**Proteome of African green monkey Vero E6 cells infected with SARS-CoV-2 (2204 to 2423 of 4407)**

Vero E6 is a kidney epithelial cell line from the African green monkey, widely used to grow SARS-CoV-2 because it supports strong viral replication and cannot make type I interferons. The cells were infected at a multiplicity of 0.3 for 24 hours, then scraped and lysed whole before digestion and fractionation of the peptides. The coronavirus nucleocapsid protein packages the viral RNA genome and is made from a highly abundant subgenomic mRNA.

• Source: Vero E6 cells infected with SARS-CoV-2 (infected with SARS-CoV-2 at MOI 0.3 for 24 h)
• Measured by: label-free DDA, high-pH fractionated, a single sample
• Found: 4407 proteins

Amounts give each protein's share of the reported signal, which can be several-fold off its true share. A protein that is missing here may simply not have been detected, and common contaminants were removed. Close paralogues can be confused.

• ANKFY1 Ankyrin repeat and FYVE domain containing 1 [A0A0D9RL85]  23 ppm
• CSNK1A1 Casein kinase 1 alpha 1 [A0A0D9RHB9]  23 ppm
• PPCS Phosphopantothenoylcysteine synthetase [A0A0D9S7L0]  23 ppm
• TRIR Telomerase RNA component interacting RNase [A0A0D9R2N9]  23 ppm
• EXOSC4 Exosome component 4 [A0A0D9R8W8]  23 ppm
• CLASP2 CLIP-associating protein 1 [A0A0D9RAI4]  23 ppm
• SUCLA2 Succinate-CoA ligase ADP-forming beta subunit [A0A0D9RYT2]  23 ppm
• CLASP1 Cytoplasmic linker associated protein 1 [A0A0D9RVV7]  23 ppm
• DNAAF5 Dynein axonemal assembly factor 5 [A0A0D9RY76]  23 ppm
• CD44 CD44 molecule (Indian blood group) [A0A0D9QZF5]  23 ppm
• MRPL40 Mitochondrial ribosomal protein L40 [A0A0D9RGQ1]  23 ppm
• EML3 EMAP like 3 [A0A0D9R2R0]  23 ppm
• SEPTIN10 Septin 10 [A0A0D9RWN9]  23 ppm
• ABCB10 ATP binding cassette subfamily B member 10 [A0A0D9RE00]  23 ppm
• AARSD1 AA_TRNA_LIGASE_II_ALA domain-containing protein [A0A0D9S1D9]  23 ppm
• EPS15L1 Epidermal growth factor receptor pathway substrate 15 like 1 [A0A0D9R0C7]  23 ppm
• GLYR1 Glyoxylate reductase 1 homolog [A0A0D9R9A9]  23 ppm
• RPUSD3 RNA pseudouridine synthase D3 [A0A0D9RDL0]  23 ppm
• AMACR Alpha-methylacyl-CoA racemase [A0A0D9RX43]  23 ppm
• POLRMT DNA-directed RNA polymerase [A0A0D9RKA0]  23 ppm
• SLC4A1AP Solute carrier family 4 member 1 adaptor protein [A0A0D9RD00]  23 ppm
• NAA25 N(alpha)-acetyltransferase 25, NatB auxiliary subunit [A0A0D9S3U1]  23 ppm
• EXOC8 Exocyst complex component 8 [A0A0D9SDD5]  23 ppm
• KIF1BP KIF1 binding protein [A0A0D9R605]  23 ppm
• TMEM256 Transmembrane protein 256 [A0A0D9RH62]  23 ppm
• ATP5F1D ATP synthase F1 subunit delta [A0A0D9RIK3]  23 ppm
• TPP1 Tripeptidyl peptidase 1 [A0A0D9QWF8]  22 ppm
• PRPF4 Pre-mRNA processing factor 4 [A0A0D9RJ21]  22 ppm
• MRPL44 Mitochondrial ribosomal protein L44 [A0A0D9R5W1]  22 ppm
• PHLDB2 Pleckstrin homology like domain family B member 2 [A0A0D9R2K8]  22 ppm
• COPS7A COP9 signalosome subunit 7A [A0A0D9RD91]  22 ppm
• RAD23B RAD23 homolog B, nucleotide excision repair protein [A0A0D9RG80]  22 ppm
• POGZ Pogo transposable element derived with ZNF domain [A0A0D9S5T7]  22 ppm
• DHDH Dihydrodiol dehydrogenase [A0A0D9S329]  22 ppm
• HEXB Beta-hexosaminidase [A0A0D9RSH4]  22 ppm
• GTF2F2 General transcription factor IIF subunit 2 [A0A0D9RYV9]  22 ppm
• A0A0D9R3G2 Reticulon  22 ppm
• PIGS Phosphatidylinositol glycan anchor biosynthesis class S [A0A0D9R4I7]  22 ppm
• UBA6 Ubiquitin like modifier activating enzyme 6 [A0A0D9QYU0]  22 ppm
• A0A0D9QX21 Large ribosomal subunit protein uL1m  22 ppm
• CASP9 Caspase 9 [A0A0D9S8I4]  22 ppm
• NENF Neudesin neurotrophic factor [A0A0D9RS98]  22 ppm
• NDUFA5 NADH:ubiquinone oxidoreductase subunit A5 [A0A0D9RD31]  22 ppm
• TMX4 Thioredoxin related transmembrane protein 4 [A0A0D9RM53]  22 ppm
• TFB1M rRNA adenine N(6)-methyltransferase [A0A0D9RLD7]  22 ppm
• GAR1 H/ACA ribonucleoprotein complex subunit [A0A0D9QV98]  22 ppm
• WDR55 WD repeat-containing protein 55 [A0A0D9RJS6]  22 ppm
• UHRF1BP1 UHRF1 binding protein 1 [A0A0D9RBT5]  22 ppm
• DNAJC19 DnaJ heat shock protein family (Hsp40) member C19 [A0A0D9RL68]  22 ppm
• RAB3GAP1 RAB3 GTPase activating protein catalytic subunit 1 [A0A0D9RV02]  22 ppm
• YTHDF3 YTH N6-methyladenosine RNA binding protein 3 [A0A0D9RP78]  22 ppm
• QKI QKI, KH domain containing RNA binding [A0A0D9RIK4]  22 ppm
• KLC2 Kinesin light chain 2 [A0A0D9R711]  22 ppm
• BICC1 BicC family RNA binding protein 1 [A0A0D9R4M7]  22 ppm
• EXOC4 Exocyst complex component 4 [A0A0D9RAQ1]  22 ppm
• TIMM23 Mitochondrial import inner membrane translocase subunit TIM23 [A0A0D9RDN5]  22 ppm
• ACAD11 Acyl-CoA dehydrogenase family member 11 [A0A0D9RDW0]  22 ppm
• MTA3 Metastasis associated 1 family member 3 [A0A0D9RJN1]  22 ppm
• PECR Peroxisomal trans-2-enoyl-CoA reductase [A0A0D9R9T9]  22 ppm
• WIZ WIZ zinc finger [A0A0D9R192]  22 ppm
• ABLIM1 Actin binding LIM protein 1 [A0A0D9QXX9]  22 ppm
• ARHGAP18 Rho GTPase activating protein 18 [A0A0D9RVJ0]  22 ppm
• SMARCA1 SWI/SNF related, matrix associated, actin dependent regulator of chromatin, subfamily a, member 1 [A0A0D9R7X7]  22 ppm
• A0A0D9S8X0 Protein kinase domain-containing protein  22 ppm
• MRPL38 Mitochondrial ribosomal protein L38 [A0A0D9QXZ2]  22 ppm
• RELN Reelin [A0A0D9RGR6]  22 ppm
• ACSS2 Acyl-CoA synthetase short chain family member 2 [A0A0D9RHH9]  22 ppm
• MRPS18A Mitochondrial ribosomal protein S18A [A0A0D9RI76]  22 ppm
• ACBD3 Acyl-CoA binding domain containing 3 [A0A0D9RUW7]  22 ppm
• THYN1 Thymocyte nuclear protein 1 [A0A0D9S4X8]  22 ppm
• WDR18 WD repeat domain 18 [A0A0D9RJC3]  22 ppm
• ABRAXAS2 Abraxas 2, BRISC complex subunit [A0A0D9QWW3]  22 ppm
• PPP2R2A Serine/threonine-protein phosphatase 2A 55 kDa regulatory subunit B [A0A0D9RU47]  22 ppm
• BRI3BP BRI3 binding protein [A0A0D9S5C6]  22 ppm
• RELA RELA proto-oncogene, NF-kB subunit [A0A0D9R6K4]  22 ppm
• HNF1B HNF1 homeobox B [A0A0D9R1D4]  21 ppm
• NDUFS7 NADH:ubiquinone oxidoreductase core subunit S7 [A0A0D9RI96]  21 ppm
• RALB RAS like proto-oncogene B [A0A0D9RVR6]  21 ppm
• CLNS1A Chloride nucleotide-sensitive channel 1A [A0A0D9QUZ6]  21 ppm
• WDR33 WD repeat domain 33 [A0A0D9RWC0]  21 ppm
• NUDT9 Nudix hydrolase 9 [A0A0D9QWC8]  21 ppm
• VAC14 VAC14 component of PIKFYVE complex [A0A0D9QWF5]  21 ppm
• GAK Cyclin G associated kinase [A0A0D9RS60]  21 ppm
• COMMD1 Copper metabolism domain containing 1 [A0A0D9RQ81]  21 ppm
• PPP1R10 Protein phosphatase 1 regulatory subunit 10 [A0A0D9R799]  21 ppm
• RTTN Rotatin [A0A0D9S046]  21 ppm
• CPNE2 Copine 2 [A0A0D9QY22]  21 ppm
• PWP2 Periodic tryptophan protein 2 homolog [A0A0D9R6C5]  21 ppm
• GMFB Glia maturation factor beta [A0A0D9RQP7]  21 ppm
• DBT Dihydrolipoamide acetyltransferase component of pyruvate dehydrogenase complex [A0A0D9S6M9]  21 ppm
• NDUFB7 NADH:ubiquinone oxidoreductase subunit B7 [A0A0D9R1W8]  21 ppm
• PHIP Pleckstrin homology domain interacting protein [A0A0D9RXX6]  21 ppm
• UAP1 UDP-N-acetylglucosamine pyrophosphorylase 1 [A0A0D9S363]  21 ppm
• PPP1R12C Protein phosphatase 1 regulatory subunit [A0A0D9S5X6]  21 ppm
• MAPKAPK2 MAPK activated protein kinase 2 [A0A0D9RR16]  21 ppm
• ITPA Inosine triphosphate pyrophosphatase [A0A0D9RLG1]  21 ppm
• CDK2 Cyclin dependent kinase 2 [A0A0D9QZ04]  21 ppm
• PPM1A Protein phosphatase, Mg2+/Mn2+ dependent 1A [A0A0D9RNZ6]  21 ppm
• GNPDA2 Glucosamine-6-phosphate isomerase [A0A0D9RX28]  21 ppm
• PPIC Peptidyl-prolyl cis-trans isomerase [A0A0D9RQ45]  21 ppm
• PPFIA1 PTPRF interacting protein alpha 1 [A0A0D9RAF8]  21 ppm
• CDC73 Cell division cycle 73 [A0A0D9RLU4]  21 ppm
• CENPV Centromere protein V [A0A0D9R8V0]  21 ppm
• SORBS3 Sorbin and SH3 domain containing 3 [A0A0D9RV27]  21 ppm
• WASL WASP like actin nucleation promoting factor [A0A0D9RD10]  21 ppm
• A0A0D9SBT3 Uncharacterized protein  21 ppm
• ATP5MPL ATP synthase membrane subunit 6.8PL [A0A0D9RBV4]  21 ppm
• A0A0D9RTP6 Splicing regulatory glutamine/lysine-rich protein 1  21 ppm
• SNTB2 Syntrophin beta 2 [A0A0D9QVT9]  21 ppm
• PELO Protein pelota homolog [A0A0D9RVW0]  21 ppm
• GATAD2A GATA-type domain-containing protein [A0A0D9QYH8]  21 ppm
• PEX5 Peroxisomal biogenesis factor 5 [A0A0D9RC06]  21 ppm
• TARS2 Threonyl-tRNA synthetase 2, mitochondrial [A0A0D9RZQ5]  21 ppm
• TBC1D9B TBC1 domain family member 9B [A0A0D9R7H3]  21 ppm
• MRPL9 Mitochondrial ribosomal protein L9 [A0A0D9S5S5]  21 ppm
• RFC1 Replication factor C subunit 1 [A0A0D9RWI0]  21 ppm
• KANK2 KN motif and ankyrin repeat domains 2 [A0A0D9R3E6]  21 ppm
• IMP3 IMP U3 small nucleolar ribonucleoprotein 3 [A0A0D9SED8]  21 ppm
• TMCO1 Calcium load-activated calcium channel [A0A0D9REE9]  21 ppm
• NOC4L Nucleolar complex associated 4 homolog [A0A0D9S5M7]  21 ppm
• NIT2 Nitrilase family member 2 [A0A0D9R149]  21 ppm
• WDR12 Ribosome biogenesis protein WDR12 [A0A0D9RDD0]  21 ppm
• PTPRK Protein tyrosine phosphatase receptor type K [A0A0D9RV87]  21 ppm
• CCDC51 Coiled-coil domain containing 51 [A0A0D9RTG6]  21 ppm
• RRAS2 RAS related 2 [A0A0D9QXE4]  21 ppm
• NOL9 Nucleolar protein 9 [A0A0D9S8S3]  21 ppm
• DYNLRB1 Dynein light chain roadblock [A0A0D9RI28]  21 ppm
• QRICH1 Glutamine rich 1 [A0A0D9RRR8]  21 ppm
• AMDHD2 N-acetylglucosamine-6-phosphate deacetylase [A0A0D9RDM6]  21 ppm
• KLC1 Kinesin light chain 1 [A0A0D9RC21]  21 ppm
• MPRIP Myosin phosphatase Rho-interacting protein [A0A0D9R825]  21 ppm
• ARPC5L Actin-related protein 2/3 complex subunit 5 [A0A0D9RMC0]  21 ppm
• PDLIM4 PDZ and LIM domain 4 [A0A0D9RMZ2]  21 ppm
• TUBGCP2 Gamma-tubulin complex component [A0A0D9R2W2]  21 ppm
• SRP72 Signal recognition particle subunit SRP72 [A0A0D9QYF0]  21 ppm
• NFKB1 Nuclear factor kappa B subunit 1 [A0A0D9QVL8]  21 ppm
• MRPL18 Mitochondrial ribosomal protein L18 [A0A0D9RJ93]  21 ppm
• AAK1 AP2 associated kinase 1 [A0A0D9RR64]  21 ppm
• TRAPPC8 Trafficking protein particle complex 8 [A0A0D9RZ47]  20 ppm
• YAP1 Yes associated protein 1 [A0A0D9S1T1]  20 ppm
• LANCL1 LanC like 1 [A0A0D9RBU9]  20 ppm
• ADPGK ADP dependent glucokinase [A0A0D9RN68]  20 ppm
• RAB35 RAB35, member RAS oncogene family [A0A0D9S4H1]  20 ppm
• RTRAF RNA transcription, translation and transport factor [A0A0D9RRD3]  20 ppm
• NECTIN2 Nectin cell adhesion molecule 2 [A0A0D9S1Q6]  20 ppm
• DYNC2H1 Dynein cytoplasmic 2 heavy chain 1 [A0A0D9S262]  20 ppm
• UNC45A Unc-45 myosin chaperone A [A0A0D9RWX4]  20 ppm
• A0A0D9SAH8 Ragulator complex protein LAMTOR3  20 ppm
• RBM27 RNA-binding protein 27 [A0A0D9RIL6]  20 ppm
• PAK4 Non-specific serine/threonine protein kinase [A0A0D9QV87]  20 ppm
• RAP1GDS1 Rap1 GTPase-GDP dissociation stimulator 1 [A0A0D9QVU5]  20 ppm
• MICU1 Mitochondrial calcium uptake 1 [A0A0D9R895]  20 ppm
• DDX51 DEAD-box helicase 51 [A0A0D9S5M5]  20 ppm
• TOMM34 Translocase of outer mitochondrial membrane 34 [A0A0D9RP52]  20 ppm
• MRPL27 Mitochondrial ribosomal protein L27 [A0A0D9QZB7]  20 ppm
• CSTF2 Cleavage stimulation factor subunit 2 [A0A0D9RDA4]  20 ppm
• CSTF1 Cleavage stimulation factor subunit 1 [A0A0D9RSB2]  20 ppm
• MECP2 Methyl-CpG-binding protein 2 [A0A0D9R395]  20 ppm
• KIF2A Kinesin-like protein [A0A0D9RU07]  20 ppm
• CLYBL Citrate lyase beta like [A0A0D9RY39]  20 ppm
• SETD3 Protein-histidine N-methyltransferase [A0A0D9RDK9]  20 ppm
• TMED7 Transmembrane p24 trafficking protein 7 [A0A0D9RQR3]  20 ppm
• AACS Acetoacetyl-CoA synthetase [A0A0D9S5D0]  20 ppm
• ILKAP ILK associated serine/threonine phosphatase [A0A0D9R155]  20 ppm
• PTGR2 Prostaglandin reductase 2 [A0A0D9RJR3]  20 ppm
• PARP9 Poly(ADP-ribose) polymerase family member 9 [A0A0D9R4Y0]  20 ppm
• CAP2 Adenylyl cyclase-associated protein [A0A0D9R5I4]  20 ppm
• TAP1 Transporter 1, ATP binding cassette subfamily B member [A0A0D9RAM5]  20 ppm
• GALM Aldose 1-epimerase [A0A0D9RIM2]  20 ppm
• CNOT9 CCR4-NOT transcription complex subunit 9 [A0A0D9R8X3]  20 ppm
• PPP3CA Serine/threonine-protein phosphatase [A0A0D9QVP7]  20 ppm
• OS9 OS9 endoplasmic reticulum lectin [A0A0D9QXA8]  20 ppm
• DCP1A Decapping mRNA 1A [A0A0D9RKS2]  20 ppm
• MRI1 Methylthioribose-1-phosphate isomerase [A0A0D9R2A0]  20 ppm
• DDX52 DExD-box helicase 52 [A0A0D9R1D2]  20 ppm
• ARL8A ADP ribosylation factor like GTPase 8A [A0A0D9RNP1]  20 ppm
• SERPINE1 Plasminogen activator inhibitor type-1 [A0A0D9RZJ3]  20 ppm
• CDKN2AIP CDKN2A interacting protein [A0A0D9S2C1]  20 ppm
• NOL7 Nucleolar protein 7 [A0A0D9R5A8]  20 ppm
• CCDC137 Coiled-coil domain containing 137 [A0A0D9S4K1]  20 ppm
• HABP4 Hyaluronan binding protein 4 [A0A0D9R310]  20 ppm
• PRXL2A Peroxiredoxin like 2A [A0A0D9RAN2]  20 ppm
• METTL15 12S rRNA N(4)-cytidine methyltransferase METTL15 [A0A0D9QYV1]  20 ppm
• UBLCP1 Ubiquitin like domain containing CTD phosphatase 1 [A0A0D9RDL2]  20 ppm
• HACL1 2-hydroxyacyl-CoA lyase 1 [A0A0D9RCM7]  20 ppm
• COG1 Component of oligomeric golgi complex 1 [A0A0D9QWL5]  20 ppm
• NUP50 Nucleoporin 50 [A0A0D9QZ96]  20 ppm
• SYAP1 Synapse associated protein 1 [A0A0D9RQN2]  20 ppm
• CLDN2 Claudin [A0A0D9RA61]  20 ppm
• CEBPZ CCAAT enhancer binding protein zeta [A0A0D9RIE2]  20 ppm
• WDR13 WD repeat domain 13 [A0A0D9RLB5]  20 ppm
• NDUFS8 NADH:ubiquinone oxidoreductase core subunit S8 [A0A0D9R8Z3]  19 ppm
• USP10 Ubiquitin carboxyl-terminal hydrolase [A0A0D9S1Y8]  19 ppm
• VPS33B Vacuolar protein sorting-associated protein 33B [A0A0D9RWZ0]  19 ppm
• NCAPG Non-SMC condensin I complex subunit G [A0A0D9RVD8]  19 ppm
• A0A0D9REC3 Ig-like domain-containing protein  19 ppm
• ENO2 Enolase 2 [A0A0D9RCT5]  19 ppm
• FAH Fumarylacetoacetase [A0A0D9RRD2]  19 ppm
• UTP6 UTP6 small subunit processome component [A0A0D9R2P1]  19 ppm
• HTATIP2 HIV-1 Tat interactive protein 2 [A0A0D9QYK4]  19 ppm
• ATXN10 Ataxin 10 [A0A0D9QZ46]  19 ppm
• SELENOI Selenoprotein I [A0A0D9R8T0]  19 ppm
• CAVIN1 Caveolae associated protein 1 [A0A0D9S1T8]  19 ppm
• NDUFAF7 Protein arginine methyltransferase NDUFAF7 [A0A0D9RIE7]  19 ppm
• PPP4R3A Protein phosphatase 4 regulatory subunit 3A [A0A0D9RG27]  19 ppm
• MRPS17 Small ribosomal subunit protein uS17m [A0A0D9RUA3]  19 ppm
• WDR92 WD repeat domain 92 [A0A0D9RQP2]  19 ppm
• PUS1 Pseudouridine synthase 1 [A0A0D9S5L2]  19 ppm
• MRPS33 Mitochondrial ribosomal protein S33 [A0A0D9R782]  19 ppm
• FYTTD1 Forty-two-three domain containing 1 [A0A0D9R7Y3]  19 ppm
• PFDN2 Prefoldin subunit 2 [A0A0D9S3H2]  19 ppm
• UBXN7 UBX domain protein 7 [A0A0D9R8B7]  19 ppm
• CASP3 Caspase 3 [A0A0D9S2F1]  19 ppm
• GOLT1B Golgi transport 1B [A0A0D9R6I6]  19 ppm
• NDUFS6 NADH dehydrogenase [ubiquinone] iron-sulfur protein 6, mitochondrial [A0A0D9RXQ5]  19 ppm
• DPYD Dihydropyrimidine dehydrogenase [A0A0D9S6P2]  19 ppm
• MFAP1 Microfibril associated protein 1 [A0A0D9RAW6]  19 ppm
• VAMP7 Vesicle associated membrane protein 7 [A0A0D9R2D9]  19 ppm
• RAI14 Retinoic acid induced 14 [A0A0D9RX36]  19 ppm
• PRCP Prolylcarboxypeptidase [A0A0D9QUP5]  19 ppm